# drr-1 Dietary Restriction Response (WT but not eat-2 lifespan increased), Caenorhabditis elegans

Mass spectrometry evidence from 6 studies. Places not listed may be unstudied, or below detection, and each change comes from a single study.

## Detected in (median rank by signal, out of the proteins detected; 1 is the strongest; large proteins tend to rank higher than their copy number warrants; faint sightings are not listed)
• intestine [no. 1500 of 2100 (1 study)]
• dauer larva [no. 2100 of 3100 (1 study)]
• whole body [no. 3200 of 5100 (3 studies, 1600 to 3400)]

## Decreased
• whole adult C. elegans worms; daf-2(e1370) vs wild type, both at day 15 of adulthood: 2.6× (n=4)

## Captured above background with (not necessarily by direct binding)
• GFP-Trap pull-downs from Caenorhabditis elegans; GCN-1 pull-down vs N2 control: quantified only in GCN-1 IP (n=3)

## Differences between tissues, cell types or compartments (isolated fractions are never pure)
• Caenorhabditis elegans; gonad vs intestine, single-worm tissue: quantified only in intestine, 1 worm (n=6)
• Caenorhabditis elegans; gonad vs intestine: quantified only in intestine (n=3)